F-BAR and double SH3 domains protein 1 (Fchsd1) in Rattus norvegicus

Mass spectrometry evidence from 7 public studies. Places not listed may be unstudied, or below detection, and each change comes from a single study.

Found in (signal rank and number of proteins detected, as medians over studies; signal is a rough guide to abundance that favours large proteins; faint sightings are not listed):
- PC12 cells; #2100 of 3900 (1 study)
- cultured neuronal cells; #2900 of 6300 (1 study)
- spinal cord; #4100 of 7100 (1 study)
- neurointermediate lobe of pituitary; #5000 of 7800 (1 study)
- INS-1E cells; #5900 of 10000 (1 study)

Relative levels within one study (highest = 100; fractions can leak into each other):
- fractions of INS-1E cells: cytoplasm 100, whole 24, nucleus 4, membranes 4

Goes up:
- angiotumoroid (tumor cells plus microvascular fragments) vs microvascular fragment spheroid, in angiotumoroids of primary rat breast tumor cells co-cultured with adipose-derived microvascular fragments in low-attachment culture vs spheroids of rat adipose-derived microvascular fragments grown in low-attachment culture: 1.7× (n=4)
- NHE6 knockout vs wild type, in hippocampus of 8.5-month-old male rats: 1.4× (n=7)

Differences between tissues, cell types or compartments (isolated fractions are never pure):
- cytoplasm vs total lysate, in Rattus norvegicus INS-1E cells: 3× higher (n=3)